CA8 (Alpha-carbonic anhydrase domain-containing protein), Gallus gallus

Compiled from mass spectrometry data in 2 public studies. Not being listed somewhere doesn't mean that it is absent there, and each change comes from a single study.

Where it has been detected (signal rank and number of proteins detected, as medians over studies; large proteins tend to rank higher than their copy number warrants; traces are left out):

• chondrogenic micromass culture  rank 3000 of 5900 (1 study)
• brain  rank 3700 of 6300 (1 study)

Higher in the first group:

• chondrogenic micromass cultures from chicken embryonic limb bud chondroprogenitor cells; day 6 vs day 1 of chondrogenic culture: 1.6x (n=3)

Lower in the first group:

• chondrogenic micromass cultures from chicken embryonic limb bud chondroprogenitor cells; day 15 vs day 1 of chondrogenic culture: 1.6x (n=3)